# gapA, Glyceraldehyde-3-phosphate dehydrogenase in Pseudomonas aeruginosa

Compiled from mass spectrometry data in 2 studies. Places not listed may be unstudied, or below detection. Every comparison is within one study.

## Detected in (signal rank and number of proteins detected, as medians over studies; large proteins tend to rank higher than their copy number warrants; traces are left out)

pellicle biofilm [#370 of 1800 (1 study)]

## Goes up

transition to carbon starvation (immediately after switch) vs 48 h nitrogen starvation [Pseudomonas aeruginosa UCBPP-PA14 cells in MOPS minimal medium]: 2.3x (n=4)
24 h carbon starvation (after nitrogen starvation) vs 48 h nitrogen starvation [Pseudomonas aeruginosa UCBPP-PA14 cells in MOPS minimal medium]: 2.6x (n=4)

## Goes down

nutrient-replete growth vs 48 h nitrogen starvation [Pseudomonas aeruginosa UCBPP-PA14 cells in MOPS minimal medium]: 1.8x (n=4)